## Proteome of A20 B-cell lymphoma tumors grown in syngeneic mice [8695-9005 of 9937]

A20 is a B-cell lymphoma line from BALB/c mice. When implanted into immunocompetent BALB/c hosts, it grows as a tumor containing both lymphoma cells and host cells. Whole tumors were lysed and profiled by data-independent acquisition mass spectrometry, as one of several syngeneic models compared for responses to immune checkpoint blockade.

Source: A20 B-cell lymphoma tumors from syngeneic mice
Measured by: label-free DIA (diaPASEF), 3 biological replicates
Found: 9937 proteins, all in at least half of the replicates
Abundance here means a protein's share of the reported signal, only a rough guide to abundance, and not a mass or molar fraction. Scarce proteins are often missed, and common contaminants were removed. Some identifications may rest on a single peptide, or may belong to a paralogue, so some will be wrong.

rank,gene,protein,amount (ppm),found in
8695,Tmem184c,Transmembrane protein 184C,1.8,2/3
8696,Znf583,Zinc finger protein 583,1.8,3/3
8697,Rnf135,E3 ubiquitin-protein ligase RNF135,1.8,3/3
8698,F13b,Coagulation factor XIII B chain,1.8,3/3
8699,Tmcc3,Transmembrane and coiled-coil domain protein 3,1.8,3/3
8700,Nqo1,NAD(P)H dehydrogenase [quinone] 1,1.8,3/3
8701,Idnk,Probable gluconokinase,1.8,3/3
8702,Nod1,Nucleotide-binding oligomerization domain-containing protein 1,1.8,3/3
8703,Fkbp14,Peptidyl-prolyl cis-trans isomerase FKBP14,1.8,3/3
8704,P01660,Ig kappa chain V-III region PC 3741/TEPC 111,1.8,3/3
8705,Gab2,GRB2-associated-binding protein 2,1.8,3/3
8706,Wdr53,WD repeat-containing protein 53,1.8,3/3
8707,Derpc,Decreased expression in renal and prostate cancer protein,1.8,3/3
8708,Nlrc4,NLR family CARD domain-containing protein 4,1.8,3/3
8709,Zscan21,Zinc finger and SCAN domain-containing protein 21,1.7,3/3
8710,Eepd1,Endonuclease/exonuclease/phosphatase family domain-containing protein 1,1.7,3/3
8711,Radx,RPA-related protein RADX,1.7,2/3
8712,Senp5,Sentrin-specific protease 5,1.7,3/3
8713,Slc37a3,Sugar phosphate exchanger 3,1.7,2/3
8714,Tusc1,Tumor suppressor candidate gene 1 protein homolog,1.7,3/3
8715,Rnd3,Rho-related GTP-binding protein RhoE,1.7,2/3
8716,Znf394,Zinc finger protein 394,1.7,3/3
8717,Mib2,E3 ubiquitin-protein ligase MIB2,1.7,3/3
8718,Axin1,Axin-1,1.7,3/3
8719,Tesk1,Dual specificity testis-specific protein kinase 1,1.7,2/3
8720,B3galt4,"Beta-1,3-galactosyltransferase 4",1.7,3/3
8721,Bmal1,Basic helix-loop-helix ARNT-like protein 1,1.7,3/3
8722,Fam222b,Protein FAM222B,1.7,3/3
8723,Mb21d2,Nucleotidyltransferase MB21D2,1.7,3/3
8724,Gp1ba,Platelet glycoprotein Ib alpha chain,1.7,2/3
8725,Rit1,GTP-binding protein Rit1,1.7,3/3
8726,Aste1,Single-strand DNA endonuclease ASTE1,1.7,3/3
8727,Plxdc1,Plexin domain-containing protein 1,1.7,3/3
8728,Ago3,Protein argonaute-3,1.7,3/3
8729,Mlxip,MLX-interacting protein,1.7,3/3
8730,Kmt2e,Inactive histone-lysine N-methyltransferase 2E,1.7,3/3
8731,Ctdsp2,Carboxy-terminal domain RNA polymerase II polypeptide A small phosphatase 2,1.7,3/3
8732,Blzf1,Golgin-45,1.7,3/3
8733,Plekhf1,Pleckstrin homology domain-containing family F member 1,1.7,3/3
8734,Ptprk,Receptor-type tyrosine-protein phosphatase kappa,1.7,2/3
8735,Slc11a1,Natural resistance-associated macrophage protein 1,1.7,3/3
8736,Dusp28,Dual specificity phosphatase 28,1.7,3/3
8737,Fgd1,"FYVE, RhoGEF and PH domain-containing protein 1",1.7,3/3
8738,Adprm,Manganese-dependent ADP-ribose/CDP-alcohol diphosphatase,1.7,3/3
8739,Nudt17,m7GpppN-mRNA hydrolase NUDT17,1.7,3/3
8740,Mplkip,M-phase-specific PLK1-interacting protein,1.7,3/3
8741,Sp2,Transcription factor Sp2,1.7,3/3
8742,Mex3c,RNA-binding E3 ubiquitin-protein ligase MEX3C,1.7,3/3
8743,Ankrd11,Ankyrin repeat domain-containing protein 11,1.7,3/3
8744,Abca7,ATP-binding cassette sub-family A member 7,1.7,3/3
8745,Adam12,Disintegrin and metalloproteinase domain-containing protein 12,1.7,2/3
8746,Atg14,Beclin 1-associated autophagy-related key regulator,1.7,3/3
8747,Ppp1r16b,Protein phosphatase 1 regulatory inhibitor subunit 16B,1.7,3/3
8748,Prg3,Proteoglycan 3,1.7,3/3
8749,P01644,Ig kappa chain V-V region HP R16.7,1.7,3/3
8750,Adarb1,Double-stranded RNA-specific editase 1,1.7,3/3
8751,Lrrc42,Leucine-rich repeat-containing protein 42,1.7,3/3
8752,Map3k11,Mitogen-activated protein kinase kinase kinase 11,1.7,3/3
8753,Wdfy3,WD repeat and FYVE domain-containing protein 3,1.7,3/3
8754,Tm7sf2,Delta(14)-sterol reductase TM7SF2,1.7,3/3
8755,Map1a,Microtubule-associated protein 1A,1.7,3/3
8756,Rab44,Ras-related protein Rab-44,1.7,3/3
8757,Zdhhc8,Palmitoyltransferase ZDHHC8,1.7,2/3
8758,Ttn,Titin,1.7,3/3
8759,Il18bp,Interleukin-18-binding protein,1.7,3/3
8760,Exoc3l4,Exocyst complex component 3-like protein 4,1.7,3/3
8761,Cdc42ep5,Cdc42 effector protein 5,1.7,2/3
8762,Evc2,Limbin,1.7,2/3
8763,Tmem94,Transmembrane protein 94,1.7,3/3
8764,Herc6,E3 ISG15--protein ligase Herc6,1.7,3/3
8765,Arf2,ADP-ribosylation factor 2,1.7,3/3
8766,Lrrc4b,Leucine-rich repeat-containing protein 4B,1.7,2/3
8767,Arsk,Arylsulfatase K,1.7,3/3
8768,Klhl15,Kelch-like protein 15,1.7,3/3
8769,Slc19a2,Thiamine transporter 1,1.7,3/3
8770,Arl10,ADP-ribosylation factor-like protein 10,1.7,3/3
8771,Map3k1,Mitogen-activated protein kinase kinase kinase 1,1.7,3/3
8772,Ryr2,Ryanodine receptor 2,1.7,3/3
8773,Pigp,Phosphatidylinositol N-acetylglucosaminyltransferase subunit P,1.7,3/3
8774,Pros1,Vitamin K-dependent protein S,1.7,3/3
8775,Ephb4,Ephrin type-B receptor 4,1.7,3/3
8776,Fam174a,Membrane protein FAM174A,1.7,3/3
8777,Mtfmt,"Methionyl-tRNA formyltransferase, mitochondrial",1.7,3/3
8778,Itpk1,Inositol-tetrakisphosphate 1-kinase,1.7,3/3
8779,Plpp2,Phospholipid phosphatase 2,1.7,3/3
8780,Ift80,Intraflagellar transport protein 80 homolog,1.7,3/3
8781,Hyal2,Hyaluronidase-2,1.7,3/3
8782,Nrros,Transforming growth factor beta activator LRRC33,1.7,3/3
8783,Arid5b,AT-rich interactive domain-containing protein 5B,1.7,3/3
8784,Rnasel,2-5A-dependent ribonuclease,1.7,3/3
8785,Npat,Protein NPAT,1.7,3/3
8786,Masp2,Mannan-binding lectin serine protease 2,1.7,2/3
8787,Jup,Junction plakoglobin,1.7,3/3
8788,Cgas,Cyclic GMP-AMP synthase,1.7,3/3
8789,Zc3h8,Zinc finger CCCH domain-containing protein 8,1.7,3/3
8790,Ranbp6,Ran-binding protein 6,1.7,3/3
8791,Paxx,Protein PAXX,1.7,3/3
8792,N4bp3,NEDD4-binding protein 3,1.7,3/3
8793,Hdgfl3,Hepatoma-derived growth factor-related protein 3,1.7,3/3
8794,Tlcd2,TLC domain-containing protein 2,1.7,3/3
8795,Acy3,N-acyl-aromatic-L-amino acid amidohydrolase (carboxylate-forming),1.6,3/3
8796,Tlr5,Toll-like receptor 5,1.6,3/3
8797,Prelid2,PRELI domain-containing protein 2,1.6,3/3
8798,Frs2,Fibroblast growth factor receptor substrate 2,1.6,3/3
8799,Abcb4,Phosphatidylcholine translocator ABCB4,1.6,3/3
8800,Cdc42ep1,Cdc42 effector protein 1,1.6,3/3
8801,Mlx,Max-like protein X,1.6,3/3
8802,Plekhg3,Pleckstrin homology domain-containing family G member 3,1.6,3/3
8803,Slc40a1,Ferroportin,1.6,3/3
8804,Pik3ip1,Phosphoinositide-3-kinase-interacting protein 1,1.6,3/3
8805,Ube2l6,Ubiquitin/ISG15-conjugating enzyme E2 L6,1.6,3/3
8806,Il6st,Interleukin-6 receptor subunit beta,1.6,3/3
8807,Ccdc158,Coiled-coil domain-containing protein 158,1.6,2/3
8808,Ccn2,CCN family member 2,1.6,3/3
8809,Mme,Neprilysin,1.6,3/3
8810,Tlr8,Toll-like receptor 8,1.6,3/3
8811,Casp4,Caspase-4,1.6,3/3
8812,Gucy1b1,Guanylate cyclase soluble subunit beta-1,1.6,3/3
8813,Masp1,Mannan-binding lectin serine protease 1,1.6,3/3
8814,Ophn1,Oligophrenin-1,1.6,3/3
8815,Jak2,Tyrosine-protein kinase JAK2,1.6,3/3
8816,Hdac9,Histone deacetylase 9,1.6,3/3
8817,Smim19,Small integral membrane protein 19,1.6,3/3
8818,Tox,Thymocyte selection-associated high mobility group box protein TOX,1.6,3/3
8819,Smdt1,"Essential MCU regulator, mitochondrial",1.6,3/3
8820,Zbtb9,Zinc finger and BTB domain-containing protein 9,1.6,3/3
8821,Setd5,Histone-lysine N-methyltransferase SETD5,1.6,3/3
8822,Spred1,"Sprouty-related, EVH1 domain-containing protein 1",1.6,3/3
8823,P3h4,Endoplasmic reticulum protein SC65,1.6,3/3
8824,Tcf3,Transcription factor E2-alpha,1.6,3/3
8825,Nucks1,Nuclear ubiquitous casein and cyclin-dependent kinase substrate 1,1.6,3/3
8826,Hmga1,High mobility group protein HMG-I/HMG-Y,1.6,3/3
8827,Slc7a11,Cystine/glutamate transporter,1.6,3/3
8828,Kirrel1,Kin of IRRE-like protein 1,1.6,3/3
8829,S100g,Protein S100-G,1.6,3/3
8830,Fgd4,"FYVE, RhoGEF and PH domain-containing protein 4",1.6,3/3
8831,Fmnl3,Formin-like protein 3,1.6,3/3
8832,Copz2,Coatomer subunit zeta-2,1.6,3/3
8833,Zscan26,Zinc finger and SCAN domain-containing protein 26,1.6,3/3
8834,Rpusd1,RNA pseudouridylate synthase domain-containing protein 1,1.6,3/3
8835,Bicral,BRD4-interacting chromatin-remodeling complex-associated protein-like,1.6,3/3
8836,Thbs3,Thrombospondin-3,1.6,3/3
8837,Mdm1,Nuclear protein MDM1,1.6,3/3
8838,Elovl6,Very long chain fatty acid elongase 6,1.6,3/3
8839,Pstk,L-seryl-tRNA(Sec) kinase,1.6,3/3
8840,Ston1,Stonin-1,1.6,2/3
8841,Haghl,Hydroxyacylglutathione hydrolase-like protein,1.6,3/3
8842,Rnls,Renalase,1.6,3/3
8843,Rgl3,Ral guanine nucleotide dissociation stimulator-like 3,1.6,3/3
8844,Myo10,Unconventional myosin-X,1.6,3/3
8845,Klf4,Krueppel-like factor 4,1.6,3/3
8846,Spire1,Protein spire homolog 1,1.6,3/3
8847,Rhod,Rho-related GTP-binding protein RhoD,1.6,3/3
8848,Dlgap2,Disks large-associated protein 2,1.6,2/3
8849,Cnr2,Cannabinoid receptor 2,1.6,3/3
8850,Cdh2,Cadherin-2,1.6,3/3
8851,Vps9d1,VPS9 domain-containing protein 1,1.6,3/3
8852,Abhd17c,Alpha/beta hydrolase domain-containing protein 17C,1.6,3/3
8853,Ikbke,Inhibitor of nuclear factor kappa-B kinase subunit epsilon,1.6,3/3
8854,Lrrc58,Leucine-rich repeat-containing protein 58,1.6,3/3
8855,Clec3b,Tetranectin,1.6,3/3
8856,Cenpl,Centromere protein L,1.5,3/3
8857,Wasf1,Actin-binding protein WASF1,1.5,2/3
8858,Znf182,Zinc finger protein 182,1.5,3/3
8859,Gpnmb,Transmembrane glycoprotein NMB,1.5,3/3
8860,Sec22a,Vesicle-trafficking protein SEC22a,1.5,3/3
8861,Tlr12,Toll-like receptor 12,1.5,3/3
8862,Otud5,OTU domain-containing protein 5,1.5,3/3
8863,Nudt18,8-oxo-dGDP phosphatase NUDT18,1.5,3/3
8864,Bbs1,BBSome complex member BBS1,1.5,3/3
8865,Pstpip2,Proline-serine-threonine phosphatase-interacting protein 2,1.5,3/3
8866,Ahi1,Jouberin,1.5,3/3
8867,Nek1,Serine/threonine-protein kinase Nek1,1.5,3/3
8868,Reep2,Receptor expression-enhancing protein 2,1.5,3/3
8869,Phf11a,PHD finger protein 11A,1.5,3/3
8870,Ttc8,Tetratricopeptide repeat protein 8,1.5,3/3
8871,Hsd17b6,17-beta-hydroxysteroid dehydrogenase type 6,1.5,3/3
8872,Kcnq5,Potassium voltage-gated channel subfamily KQT member 5,1.5,3/3
8873,Sh2b3,SH2B adapter protein 3,1.5,3/3
8874,Alox5,Polyunsaturated fatty acid 5-lipoxygenase,1.5,3/3
8875,Acvrl1,Activin receptor type-1-like,1.5,3/3
8876,Lrrc25,Leucine-rich repeat-containing protein 25,1.5,3/3
8877,Foxm1,Forkhead box protein M1,1.5,3/3
8878,Prdm5,PR domain zinc finger protein 5,1.5,3/3
8879,Xaf1,XIAP-associated factor 1,1.5,3/3
8880,P2rx6,P2X purinoceptor 6,1.5,3/3
8881,Sspo,SCO-spondin,1.5,3/3
8882,Fzd7,Frizzled-7,1.5,3/3
8883,Siah2,E3 ubiquitin-protein ligase SIAH2,1.5,3/3
8884,Tjp3,Tight junction protein ZO-3,1.5,3/3
8885,Bcl11b,B-cell lymphoma/leukemia 11B,1.5,3/3
8886,Prag1,Inactive tyrosine-protein kinase PRAG1,1.5,3/3
8887,Ptpro,Receptor-type tyrosine-protein phosphatase O,1.5,3/3
8888,Mtnap1,Mitochondrial nucleoid-associated protein 1,1.5,3/3
8889,Lrp2,Low-density lipoprotein receptor-related protein 2,1.5,3/3
8890,Znf654,Zinc finger protein 654,1.5,3/3
8891,Clec4e,C-type lectin domain family 4 member E,1.5,3/3
8892,Olfml3,Olfactomedin-like protein 3,1.5,3/3
8893,Syp,Synaptophysin,1.5,3/3
8894,Fhip2b,FHF complex subunit HOOK-interacting protein 2B,1.5,3/3
8895,Klhdc10,Kelch domain-containing protein 10,1.5,3/3
8896,Dcaf17,DDB1- and CUL4-associated factor 17,1.5,3/3
8897,Msantd4,Myb/SANT-like DNA-binding domain-containing protein 4,1.5,3/3
8898,P01750,Ig heavy chain V region 102,1.5,2/3
8899,Lrrk2,Leucine-rich repeat serine/threonine-protein kinase 2,1.5,3/3
8900,Ropn1l,Ropporin-1-like protein,1.5,2/3
8901,Gpc1,Glypican-1,1.5,3/3
8902,Zfp646,Zinc finger protein 646,1.5,3/3
8903,Ces2e,Pyrethroid hydrolase Ces2e,1.5,2/3
8904,Zswim1,Zinc finger SWIM domain-containing protein 1,1.5,3/3
8905,Rpain,RPA-interacting protein,1.5,2/3
8906,F12,Coagulation factor XII,1.5,3/3
8907,Abtb2,Ankyrin repeat and BTB/POZ domain-containing protein 2,1.5,3/3
8908,Adh7,All-trans-retinol dehydrogenase [NAD(+)] ADH7,1.5,3/3
8909,Proc,Vitamin K-dependent protein C,1.5,3/3
8910,Rxrg,Retinoic acid receptor RXR-gamma,1.5,2/3
8911,Crtc3,CREB-regulated transcription coactivator 3,1.5,3/3
8912,Hsd3b7,3 beta-hydroxysteroid dehydrogenase type 7,1.5,2/3
8913,Atrnl1,Attractin-like protein 1,1.5,3/3
8914,Peg10,Retrotransposon-derived protein PEG10,1.5,2/3
8915,Rgcc,Regulator of cell cycle RGCC,1.5,3/3
8916,Chsy3,Chondroitin sulfate synthase 3,1.5,3/3
8917,Ensa,Alpha-endosulfine,1.5,3/3
8918,Immp1l,Mitochondrial inner membrane protease subunit 1,1.5,3/3
8919,Dynll2,"Dynein light chain 2, cytoplasmic",1.5,3/3
8920,Tnfrsf9,Tumor necrosis factor receptor superfamily member 9,1.5,3/3
8921,Fgfr4,Fibroblast growth factor receptor 4,1.5,3/3
8922,Lrrcc1,Leucine-rich repeat and coiled-coil domain-containing protein 1,1.5,3/3
8923,Prkce,Protein kinase C epsilon type,1.5,3/3
8924,Loxl1,Lysyl oxidase homolog 1,1.5,3/3
8925,Fabp1,"Fatty acid-binding protein, liver",1.5,3/3
8926,Slc25a29,Mitochondrial basic amino acids transporter,1.5,2/3
8927,Trim30a,Tripartite motif-containing protein 30A,1.5,3/3
8928,Swsap1,ATPase SWSAP1,1.5,3/3
8929,Tspan4,Tetraspanin-4,1.5,3/3
8930,Frmd6,FERM domain-containing protein 6,1.5,3/3
8931,Iftap,Intraflagellar transport-associated protein,1.5,3/3
8932,Slx4ip,Protein SLX4IP,1.5,3/3
8933,Lrp8,Low-density lipoprotein receptor-related protein 8,1.5,3/3
8934,Rab38,Ras-related protein Rab-38,1.5,3/3
8935,Wwtr1,WW domain-containing transcription regulator protein 1,1.5,3/3
8936,Yap1,Transcriptional coactivator YAP1,1.5,3/3
8937,Gch1,GTP cyclohydrolase 1,1.5,3/3
8938,Rnf6,E3 ubiquitin-protein ligase RNF6,1.4,3/3
8939,Phkg1,"Phosphorylase b kinase gamma catalytic chain, skeletal muscle/heart isoform",1.4,3/3
8940,Arap3,"Arf-GAP with Rho-GAP domain, ANK repeat and PH domain-containing protein 3",1.4,3/3
8941,Znf629,Zinc finger protein 629,1.4,3/3
8942,Poll,DNA polymerase lambda,1.4,3/3
8943,Nrxn2,Neurexin-2,1.4,2/3
8944,Slc9a9,Sodium/hydrogen exchanger 9,1.4,3/3
8945,P01851,T-cell receptor beta-2 chain C region,1.4,3/3
8946,Xirp2,Xin actin-binding repeat-containing protein 2,1.4,3/3
8947,Znf146,Zinc finger protein OZF,1.4,3/3
8948,Evc,EvC complex member EVC,1.4,2/3
8949,Nek3,Serine/threonine-protein kinase Nek3,1.4,3/3
8950,Trim8,E3 ubiquitin-protein ligase TRIM8,1.4,3/3
8951,Arsa,Arylsulfatase A,1.4,3/3
8952,Kdelr3,ER lumen protein-retaining receptor 3,1.4,3/3
8953,Dop1b,Protein DOP1B,1.4,3/3
8954,Rnf166,E3 ubiquitin-protein ligase RNF166,1.4,3/3
8955,Gnai1,Guanine nucleotide-binding protein G(i) subunit alpha-1,1.4,3/3
8956,Camkk1,Calcium/calmodulin-dependent protein kinase kinase 1,1.4,3/3
8957,Traf5,TNF receptor-associated factor 5,1.4,3/3
8958,Gpatch2l,G patch domain-containing protein 2-like,1.4,3/3
8959,Erbb3,Receptor tyrosine-protein kinase erbB-3,1.4,3/3
8960,Crebrf,CREB3 regulatory factor,1.4,3/3
8961,Kif26b,Kinesin-like protein KIF26B,1.4,2/3
8962,Lat2,Linker for activation of T-cells family member 2,1.4,3/3
8963,Bcl9,B-cell CLL/lymphoma 9 protein,1.4,2/3
8964,Cdc25c,M-phase inducer phosphatase 3,1.4,3/3
8965,Tspan5,Tetraspanin-5,1.4,3/3
8966,Rnf41,E3 ubiquitin-protein ligase NRDP1,1.4,3/3
8967,Micall2,MICAL-like protein 2,1.4,3/3
8968,Tmem164,Transmembrane protein 164,1.4,3/3
8969,Phlpp1,PH domain leucine-rich repeat-containing protein phosphatase 1,1.4,3/3
8970,Znf569,Zinc finger protein 569,1.4,3/3
8971,Dnah12,Dynein axonemal heavy chain 12,1.4,3/3
8972,Tbc1d32,Protein broad-minded,1.4,2/3
8973,Asnsd1,Asparagine synthetase domain-containing protein 1,1.4,3/3
8974,Rnf19b,E3 ubiquitin-protein ligase RNF19B,1.4,3/3
8975,Zfp58,Zinc finger protein 58,1.4,3/3
8976,Abcg3,ATP-binding cassette sub-family G member 3,1.4,3/3
8977,Uaca,Uveal autoantigen with coiled-coil domains and ankyrin repeats,1.4,3/3
8978,Ppp3cc,Serine/threonine-protein phosphatase 2B catalytic subunit gamma isoform,1.4,3/3
8979,Vsig10,V-set and immunoglobulin domain-containing protein 10,1.4,3/3
8980,Adgrg1,Adhesion G-protein coupled receptor G1,1.4,2/3
8981,Klhdc3,Kelch domain-containing protein 3,1.4,3/3
8982,Neo1,Neogenin,1.4,2/3
8983,Nova2,RNA-binding protein Nova-2,1.4,3/3
8984,Tanc1,Protein TANC1,1.4,3/3
8985,Fbxo31,F-box only protein 31,1.4,3/3
8986,Aph1c,Putative gamma-secretase subunit APH-1C,1.4,2/3
8987,Q8VCE4,Uncharacterized protein C9orf40 homolog,1.4,3/3
8988,Phf21a,PHD finger protein 21A,1.4,3/3
8989,Lpar6,Lysophosphatidic acid receptor 6,1.4,3/3
8990,S100a1,Protein S100-A1,1.4,3/3
8991,Epb41l1,Band 4.1-like protein 1,1.4,3/3
8992,Robo2,Roundabout homolog 2,1.4,3/3
8993,Ift20,Intraflagellar transport protein 20 homolog,1.4,3/3
8994,Mrpl34,Large ribosomal subunit protein bL34m,1.4,3/3
8995,Kctd3,BTB/POZ domain-containing protein KCTD3,1.4,3/3
8996,Ppp1r13b,Apoptosis-stimulating of p53 protein 1,1.4,3/3
8997,Rhbdf2,Inactive rhomboid protein 2,1.4,3/3
8998,Gpihbp1,Glycosylphosphatidylinositol-anchored high density lipoprotein-binding protein 1,1.4,3/3
8999,Xrcc2,DNA repair protein XRCC2,1.4,3/3
9000,Ankrd26,Ankyrin repeat domain-containing protein 26,1.4,3/3
9001,Tpbg,Trophoblast glycoprotein,1.4,3/3
9002,Atf6,Cyclic AMP-dependent transcription factor ATF-6 alpha,1.4,3/3
9003,Arhgap32,Rho GTPase-activating protein 32,1.4,3/3
9004,Adamts2,A disintegrin and metalloproteinase with thrombospondin motifs 2,1.4,3/3
9005,Ltbp3,Latent-transforming growth factor beta-binding protein 3,1.4,3/3